## GlycosylPhosphatidylinositol Anchor Attachment 1 homolog (gpaa-1) in Caenorhabditis elegans

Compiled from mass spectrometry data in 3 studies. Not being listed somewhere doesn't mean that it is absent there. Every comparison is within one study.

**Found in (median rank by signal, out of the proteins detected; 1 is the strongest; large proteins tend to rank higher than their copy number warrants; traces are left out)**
  young adult: rank 3000 of 4900 (1 study)
  whole animal: rank 3600 of 6000 (1 study)

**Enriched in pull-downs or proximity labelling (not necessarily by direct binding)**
  SUTU-7::TurboID pull-down vs rab-3 promoter TurboID control pull-down — streptavidin pull-downs from whole-worm lysates of Caenorhabditis elegans — quantified only in SUTU-7 TurboID (n=3)